**Saccharomyces cerevisiae YSY6 (Protein YSY6)**

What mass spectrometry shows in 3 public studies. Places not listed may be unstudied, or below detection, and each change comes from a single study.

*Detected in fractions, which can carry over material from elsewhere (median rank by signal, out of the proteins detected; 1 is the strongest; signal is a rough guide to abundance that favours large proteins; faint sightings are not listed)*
- cultured cells, ER membranes, Rtn1 immunoisolation  rank 280 of 1600 (1 study)
- cultured cells, carbonate-washed membranes  rank 800 of 2900 (1 study)

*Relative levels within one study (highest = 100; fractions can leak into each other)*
- fractions of cultured cells: ER membranes, Rtn1 immunoisolation 100, carbonate-washed membranes 22, crude membranes 9, whole 3

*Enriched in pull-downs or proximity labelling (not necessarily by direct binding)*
- pull-downs with DNA baits from soluble protein extracts of telomerase-negative (tlc1) Saccharomyces cerevisiae cells at senescence | telomeric DNA bait vs control DNA bait pull-down | 3.5x (n=4)
- anti-FLAG pull-downs from lysed mitochondria of Saccharomyces cerevisiae | Phb2-FLAG pull-down vs untagged wild-type control, LDS elution | quantified only in Phb2-FLAG (n=3)